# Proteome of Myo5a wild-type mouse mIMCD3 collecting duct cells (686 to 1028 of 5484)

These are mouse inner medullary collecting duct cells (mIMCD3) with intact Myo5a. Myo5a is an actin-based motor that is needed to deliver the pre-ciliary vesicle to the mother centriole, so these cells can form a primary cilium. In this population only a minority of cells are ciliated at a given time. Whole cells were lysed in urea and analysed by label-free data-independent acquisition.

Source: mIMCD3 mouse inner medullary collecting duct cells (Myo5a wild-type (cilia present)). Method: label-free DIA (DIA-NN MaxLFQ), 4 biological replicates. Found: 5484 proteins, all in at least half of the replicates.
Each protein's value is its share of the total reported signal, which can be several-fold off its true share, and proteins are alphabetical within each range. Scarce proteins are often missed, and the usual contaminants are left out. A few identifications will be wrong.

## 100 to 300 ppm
ATP-binding cassette sub-family F member 2 (Abcf2); Acetyl-CoA acetyltransferase, cytosolic (Acat2); Apoptotic chromatin condensation inducer in the nucleus (Acin1); Acyl-coenzyme A thioesterase 2, mitochondrial (Acot2); Cytosolic acyl coenzyme A thioester hydrolase (Acot7); Lysophosphatidic acid phosphatase type 6 (Acp6); Actin-related protein 2 (Actr2); Double-stranded RNA-specific adenosine deaminase (Adar); Adenylosuccinate synthetase isozyme 2 (Adss2); Afadin (Afdn); Activator of 90 kDa heat shock protein ATPase homolog 1 (Ahsa1); Apoptosis-inducing factor 1, mitochondrial (Aifm1); A-kinase anchor protein 12 (Akap12); Acidic leucine-rich nuclear phosphoprotein 32 family member B (Anp32b); Annexin A4 (Anxa4); AP-2 complex subunit alpha-2 (Ap2a2); Amyloid-beta precursor protein (App); ADP-ribosylation factor 4 (Arf4); ADP-ribosylation factor 5 (Arf5); Actin-related protein 2/3 complex subunit 1B (Arpc1b); Histone chaperone ASF1B (Asf1b); Argininosuccinate lyase (Asl); Sodium/potassium-transporting ATPase subunit beta-1 (Atp1b1); ATP synthase F(0) complex subunit e, mitochondrial (Atp5me); V-type proton ATPase subunit d 1 (Atp6v0d1); V-type proton ATPase subunit B, brain isoform (Atp6v1b2); Branched-chain-amino-acid aminotransferase, mitochondrial (Bcat2); BolA-like protein 1 (Bola1); Serine hydrolase BPHL (Bphl); 3'(2'),5'-bisphosphate nucleotidase 1 (Bpnt1).
Transcription factor BTF3 homolog 4 (Btf3l4); eIF5-mimic protein 2 (Bzw1); Calcium/calmodulin-dependent protein kinase type II subunit delta (Camk2d); Adenylyl cyclase-associated protein 1 (Cap1); Calpain-2 catalytic subunit (Capn2); Caspase-3 (Casp3); Cell cycle and apoptosis regulator protein 2 (Ccar2); Cyclin-A2 (Ccna2); CD151 antigen (Cd151); CD2-associated protein (Cd2ap); CD44 antigen (Cd44); Hsp90 co-chaperone Cdc37 (Cdc37); Cell division cycle 5-like protein (Cdc5l); Protein CDV3 (Cdv3); Craniofacial development protein 1 (Cfdp1); Cingulin (Cgn); Calcium homeostasis endoplasmic reticulum protein (Cherp); ATP-dependent Clp protease proteolytic subunit, mitochondrial (Clpp); COX assembly mitochondrial protein 2 homolog (Cmc2); Cytosolic non-specific dipeptidase (Cndp2); Catechol O-methyltransferase (Comt); Coatomer subunit alpha (Copa); Coatomer subunit beta (Copb1); COP9 signalosome complex subunit 4 (Cops4); Cytochrome c oxidase subunit 5A, mitochondrial (Cox5a); Cytochrome c oxidase subunit 7A2, mitochondrial (Cox7a2); Oxygen-dependent coproporphyrinogen-III oxidase, mitochondrial (Cpox); Adapter molecule crk (Crk); Quinone oxidoreductase (Cryz); Cold shock domain-containing protein E1 (Csde1).
Casein kinase II subunit alpha' (Csnk2a2); C-terminal-binding protein 1 (Ctbp1); C-terminal-binding protein 2 (Ctbp2); Catenin alpha-1 (Ctnna1); Catenin beta-1 (Ctnnb1); Beta-catenin-like protein 1 (Ctnnbl1); Catenin delta-1 (Ctnnd1); Cathepsin Z (Ctsz); Spliceosome-associated protein CWC15 homolog (Cwc15); Coxsackievirus and adenovirus receptor homolog (Cxadr); Cytoplasmic FMR1-interacting protein 1 (Cyfip1); Drebrin-like protein (Dbnl); Lipoamide acyltransferase component of branched-chain alpha-keto acid dehydrogenase complex, mitochondrial (Dbt); Dynactin subunit 3 (Dctn3); N(G),N(G)-dimethylarginine dimethylaminohydrolase 1 (Ddah1); ATP-dependent RNA helicase DDX1 (Ddx1); Probable ATP-dependent RNA helicase DDX46 (Ddx46); Probable ATP-dependent RNA helicase DDX49 (Ddx49); 2,4-dienoyl-CoA reductase [(3E)-enoyl-CoA-producing], mitochondrial (Decr1); Dehydrogenase/reductase SDR family member 1 (Dhrs1); Dehydrogenase/reductase SDR family member 4 (Dhrs4); DnaJ homolog subfamily A member 1 (Dnaja1); DnaJ homolog subfamily B member 11 (Dnajb11); DnaJ homolog subfamily C member 7 (Dnajc7); Dynamin-1-like protein (Dnm1l); Dynamin-2 (Dnm2); Dipeptidyl peptidase 3 (Dpp3); Cytoplasmic dynein 1 heavy chain 1 (Dync1h1); Dynein light chain roadblock-type 1 (Dynlrb1); Enoyl-CoA hydratase domain-containing protein 2, mitochondrial (Echdc2).
Enoyl-CoA hydratase, mitochondrial (Echs1); Enhancer of mRNA-decapping protein 4 (Edc4); Eukaryotic translation elongation factor 1 epsilon-1 (Eef1e1); EH domain-containing protein 1 (Ehd1); Eukaryotic translation initiation factor 3 subunit D (Eif3d); Eukaryotic translation initiation factor 3 subunit H (Eif3h); Eukaryotic translation initiation factor 5 (Eif5); Eukaryotic translation initiation factor 5B (Eif5b); ER membrane protein complex subunit 8 (Emc8); Band 4.1-like protein 2 (Epb41l2); Endoplasmic reticulum resident protein 44 (Erp44); Eukaryotic peptide chain release factor subunit 1 (Etf1); Electron transfer flavoprotein-ubiquinone oxidoreductase, mitochondrial (Etfdh); Phenylalanine--tRNA ligase alpha subunit (Farsa); Phenylalanine--tRNA ligase beta subunit (Farsb); Flap endonuclease 1 (Fen1); Four and a half LIM domains protein 2 (Fhl2); Peptidyl-prolyl cis-trans isomerase FKBP10 (Fkbp10); Peptidyl-prolyl cis-trans isomerase FKBP2 (Fkbp2); Peptidyl-prolyl cis-trans isomerase FKBP3 (Fkbp3); Peptidyl-prolyl cis-trans isomerase FKBP9 (Fkbp9); RNA-binding protein FUS (Fus); Glucose-6-phosphate 1-dehydrogenase X (G6pdx); Lysosomal alpha-glucosidase (Gaa); H/ACA ribonucleoprotein complex subunit 1 (Gar1); Glutamine amidotransferase-like class 1 domain-containing protein 3, mitochondrial (Gatd3); Stalled ribosome sensor GCN1 (Gcn1); Glyoxalase domain-containing protein 4 (Glod4); GMP synthase [glutamine-hydrolyzing] (Gmps); Guanine nucleotide-binding protein subunit alpha-11 (Gna11).
Guanine nucleotide-binding protein G(s) subunit alpha isoforms short (Gnas); Golgi reassembly-stacking protein 2 (Gorasp2); Glycerol-3-phosphate dehydrogenase, mitochondrial (Gpd2); Glucose-6-phosphate isomerase (Gpi); COP9 signalosome complex subunit 1 (Gps1); Histone H2AX (H2ax); Histone H2B type 2-E (H2bc21); Histidine--tRNA ligase, mitochondrial (Hars2); Host cell factor 1 (Hcfc1); Hepatoma-derived growth factor-related protein 2 (Hdgfl2); Adenosine 5'-monophosphoramidase HINT1 (Hint1); Hexokinase-1 (Hk1); Heterogeneous nuclear ribonucleoprotein D-like (Hnrnpdl); Heat shock-related 70 kDa protein 2 (Hspa2); Heat shock 70 kDa protein 4L (Hspa4l); Isocitrate dehydrogenase [NAD] subunit gamma 1, mitochondrial (Idh3g); Interleukin enhancer-binding factor 3 (Ilf3); Importin-7 (Ipo7); Isovaleryl-CoA dehydrogenase, mitochondrial (Ivd); Lysine-specific histone demethylase 1A (Kdm1a); Importin subunit alpha-1 (Kpna2); Importin subunit alpha-3 (Kpna4); Importin subunit alpha-7 (Kpna6); Keratin, type I cytoskeletal 20 (Krt20); Ladinin-1 (Lad1); Laminin subunit beta-1 (Lamb1); La-related protein 4 (Larp4); Leucine--tRNA ligase, cytoplasmic (Lars1); Legumain (Lgmn); DNA ligase 1 (Lig1).
Protein lin-7 homolog C (Lin7c); Protein ERGIC-53 (Lman1); Lamin-B2 (Lmnb2); Leucine-rich PPR motif-containing protein, mitochondrial (Lrpprc); Leucine-rich repeat-containing protein 40 (Lrrc40); Leucine-rich repeat-containing protein 59 (Lrrc59); Protein LSM12 (Lsm12); Leukotriene A-4 hydrolase (Lta4h); Acyl-protein thioesterase 1 (Lypla1); Cation-dependent mannose-6-phosphate receptor (M6pr); Mitotic spindle assembly checkpoint protein MAD2A (Mad2l1); Dual specificity mitogen-activated protein kinase kinase 2 (Map2k2); Mitogen-activated protein kinase 14 (Mapk14); MARCKS-related protein (Marcksl1); S-adenosylmethionine synthase isoform type-2 (Mat2a); Muscleblind-like protein 1 (Mbnl1); LRP chaperone MESD (Mesd); Methionine aminopeptidase 1 (Metap1); MOB-like protein phocein (Mob4); Large ribosomal subunit protein bL21m (Mrpl21); Large ribosomal subunit protein mL49 (Mrpl49); DNA mismatch repair protein Msh6 (Msh6); Metastasis-associated protein MTA2 (Mta2); Bifunctional methylenetetrahydrofolate dehydrogenase/cyclohydrolase, mitochondrial (Mthfd2); Exosome RNA helicase MTR4 (Mtrex); c-Myc-binding protein (Mycbp); MYG1 exonuclease (Myg1); Unconventional myosin-Ib (Myo1b); N-alpha-acetyltransferase 10 (Naa10); N-alpha-acetyltransferase 50 (Naa50).
Alpha-N-acetylgalactosaminidase (Naga); Nicotinamide phosphoribosyltransferase (Nampt); NADH dehydrogenase [ubiquinone] iron-sulfur protein 3, mitochondrial (Ndufs3); NADH dehydrogenase [ubiquinone] flavoprotein 1, mitochondrial (Ndufv1); Neudesin (Nenf); Na(+)/H(+) exchange regulatory cofactor NHE-RF1 (Nherf1); Protein Niban 1 (Niban1); NIF3-like protein 1 (Nif3l1); MKI67 FHA domain-interacting nucleolar phosphoprotein (Nifk); 60S ribosome subunit biogenesis protein NIP7 homolog (Nip7); Nucleoside diphosphate kinase A (Nme1); Glycylpeptide N-tetradecanoyltransferase 1 (Nmt1); 28S rRNA (cytosine-C(5))-methyltransferase (Nop2); GTPase NRas (Nras); NSFL1 cofactor p47 (Nsfl1c); Nuclear ubiquitous casein and cyclin-dependent kinase substrate 1 (Nucks1); ADP-sugar pyrophosphatase (Nudt5); Nuclear mitotic apparatus protein 1 (Numa1); Nuclear pore complex protein Nup133 (Nup133); Nuclear pore complex protein Nup50 (Nup50); NTF2-related export protein 1 (Nxt1); Obg-like ATPase 1 (Ola1); Protein kinase C and casein kinase substrate in neurons protein 2 (Pacsin2); Platelet-activating factor acetylhydrolase IB subunit alpha2 (Pafah1b2); Platelet-activating factor acetylhydrolase IB subunit alpha1 (Pafah1b3); Serine/threonine-protein kinase PAK 2 (Pak2); Mitochondrial import inner membrane translocase subunit TIM16 (Pam16); Protein PBDC1 (Pbdc1); PEST proteolytic signal-containing nuclear protein (Pcnp); 28 kDa heat- and acid-stable phosphoprotein (Pdap1).
Programmed cell death 6-interacting protein (Pdcd6ip); PDZ and LIM domain protein 7 (Pdlim7); Pyridoxal-dependent decarboxylase domain-containing protein 1 (Pdxdc1); Phosphoribosylformylglycinamidine synthase (Pfas); Plasminogen receptor (KT) (Plgrkt); Perilipin-3 (Plin3); Multifunctional procollagen lysine hydroxylase and glycosyltransferase LH3 (Plod3); Plexin-B2 (Plxnb2); Mitochondrial-processing peptidase subunit alpha (Pmpca); Mitochondrial-processing peptidase subunit beta (Pmpcb); Pinin (Pnn); DNA-directed RNA polymerase II subunit RPB3 (Polr2c); DNA-directed RNA polymerases I, II, and III subunit RPABC5 (Polr2l); Inorganic pyrophosphatase 2, mitochondrial (Ppa2); Peptidyl-prolyl cis-trans isomerase H (Ppih); Protein phosphatase 1G (Ppm1g); Protein phosphatase 1 regulatory subunit 12A (Ppp1r12a); Prolyl endopeptidase (Prep); cAMP-dependent protein kinase catalytic subunit alpha (Prkaca); cAMP-dependent protein kinase type I-alpha regulatory subunit (Prkar1a); Pre-mRNA-processing-splicing factor 8 (Prpf8); PC4 and SFRS1-interacting protein (Psip1); Proteasome subunit beta type-1 (Psmb1); Proteasome subunit beta type-3 (Psmb3); Proteasome subunit beta type-5 (Psmb5); 26S proteasome regulatory subunit 10B (Psmc6); 26S proteasome non-ATPase regulatory subunit 12 (Psmd12); 26S proteasome non-ATPase regulatory subunit 5 (Psmd5); Proteasome activator complex subunit 1 (Psme1); Polypyrimidine tract-binding protein 3 (Ptbp3).
Inactive tyrosine-protein kinase 7 (Ptk7); Pumilio homolog 2 (Pum2); Transcriptional regulator protein Pur-beta (Purb); Pyrroline-5-carboxylate reductase 3 (Pycr3); KH domain-containing RNA-binding protein QKI (Qki); Ras-related protein Rab-14 (Rab14); Ras-related protein Rab-35 (Rab35); Ras-related protein Rab-5B (Rab5b); UV excision repair protein RAD23 homolog B (Rad23b); Ras-related protein Ral-A (Rala); E3 SUMO-protein ligase RanBP2 (Ranbp2); Ran GTPase-activating protein 1 (Rangap1); RNA-binding protein 10 (Rbm10); RNA-binding protein 25 (Rbm25); RNA-binding protein 8A (Rbm8a); RNA-binding protein with multiple splicing (Rbpms); Regulator of chromosome condensation (Rcc1); Replication factor C subunit 3 (Rfc3); Replication factor C subunit 5 (Rfc5); Replication protein A 32 kDa subunit (Rpa2); Large ribosomal subunit protein uL29 (Rpl35); Small ribosomal subunit protein uS11 (Rps14); Ribosomal RNA processing protein 1 homolog A (Rrp1); Ribosome biogenesis regulatory protein homolog (Rrs1); Scaffold attachment factor B1 (Safb); Deoxynucleoside triphosphate triphosphohydrolase SAMHD1 (Samhd1); Sorting and assembly machinery component 50 homolog (Samm50); Scinderin (Scin); Sterol carrier protein 2 (Scp2); Retinoid-inducible serine carboxypeptidase (Scpep1).
Succinate dehydrogenase [ubiquinone] iron-sulfur subunit, mitochondrial (Sdhb); Protein SEC13 homolog (Sec13); Protein transport protein Sec23B (Sec23b); Septin-11 (Septin11); Septin-7 (Septin7); SERPINE1 mRNA-binding protein 1 (Serbp1); Splicing factor 3A subunit 1 (Sf3a1); Sideroflexin-1 (Sfxn1); Electrogenic aspartate/glutamate antiporter SLC25A13, mitochondrial (Slc25a13); Mitochondrial adenyl nucleotide antiporter SLC25A24 (Slc25a24); Structural maintenance of chromosomes protein 1A (Smc1a); Structural maintenance of chromosomes protein 2 (Smc2); Structural maintenance of chromosomes protein 3 (Smc3); WD40 repeat-containing protein SMU1 (Smu1); U1 small nuclear ribonucleoprotein 70 kDa (Snrnp70); U2 small nuclear ribonucleoprotein B'' (Snrpb2); U1 small nuclear ribonucleoprotein C (Snrpc); NHP2-like protein 1 (Snu13); Sorting nexin-27 (Snx27); Protein SON (Son); Proto-oncogene tyrosine-protein kinase Src (Src); SRSF protein kinase 1 (Srpk1); Lupus La protein homolog (Ssb); FACT complex subunit SSRP1 (Ssrp1); Serine-threonine kinase receptor-associated protein (Strap); Succinate--CoA ligase [ADP-forming] subunit beta, mitochondrial (Sucla2); Heterogeneous nuclear ribonucleoprotein Q (Syncrip); Synaptophysin-like protein 1 (Sypl1); Transaldolase (Taldo1); Threonine--tRNA ligase, mitochondrial (Tars2).
Tubulin-folding cofactor B (Tbcb); Transcription elongation factor A protein 1 (Tcea1); Transcription elongation regulator 1 (Tcerg1); Thrombospondin-1 (Thbs1); Thimet oligopeptidase (Thop1); Thyroid hormone receptor-associated protein 3 (Thrap3); Mitochondrial import inner membrane translocase subunit Tim8 B (Timm8b); Tight junction protein 1 (Tjp1); Tight junction protein 2 (Tjp2); Talin-1 (Tln1); Transmembrane emp24 domain-containing protein 4 (Tmed4); Transmembrane protein 11, mitochondrial (Tmem11); Tripeptidyl-peptidase 2 (Tpp2); Nucleoprotein TPR (Tpr); Translationally-controlled tumor protein (Tpt1); Elongation factor Ts, mitochondrial (Tsfm); Twinfilin-1 (Twf1); Thioredoxin domain-containing protein 5 (Txndc5); U2 snRNP-associated SURP motif-containing protein (U2surp); SUMO-activating enzyme subunit 2 (Uba2); Ubiquitin-conjugating enzyme E2 K (Ube2k); Ubiquitin-conjugating enzyme E2 Z (Ube2z); Ubiquitin recognition factor in ER-associated degradation protein 1 (Ufd1); Ubiquitin-fold modifier 1 (Ufm1); UDP-glucose 6-dehydrogenase (Ugdh); UDP-glucose:glycoprotein glucosyltransferase 1 (Uggt1); Uridine 5'-monophosphate synthase (Umps); Cytochrome b-c1 complex subunit Rieske, mitochondrial (Uqcrfs1); Cytochrome b-c1 complex subunit 6, mitochondrial (Uqcrh); Ubiquitin carboxyl-terminal hydrolase 14 (Usp14).
Ubiquitin carboxyl-terminal hydrolase 5 (Usp5); Prefoldin subunit 3 (Vbp1); Non-selective voltage-gated ion channel VDAC3 (Vdac3); Vacuolar protein sorting-associated protein 26A (Vps26a); Vacuolar protein sorting-associated protein 35 (Vps35); Vacuolar protein sorting-associated protein VTA1 homolog (Vta1); WD repeat-containing protein 43 (Wdr43); Xaa-Pro aminopeptidase 1 (Xpnpep1); X-ray repair cross-complementing protein 5 (Xrcc5); Tyrosine--tRNA ligase, cytoplasmic (Yars1); YTH domain-containing family protein 3 (Ythdf3); 14-3-3 protein beta/alpha (Ywhab); Zinc finger Ran-binding domain-containing protein 2 (Zranb2).